## Pleckstrin-2 (PLEK2), Sus scrofa

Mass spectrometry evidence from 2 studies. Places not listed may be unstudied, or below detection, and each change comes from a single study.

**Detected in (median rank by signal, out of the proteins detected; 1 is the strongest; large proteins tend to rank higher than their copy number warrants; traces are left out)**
• cecum — #2400 of 3500 (1 study)
• pancreatic ductal organoids — #4700 of 8300 (1 study)

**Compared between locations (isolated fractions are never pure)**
• gastrointestinal mucus of adult pig | jejunum vs proximal colon | 1.5x higher (n=3)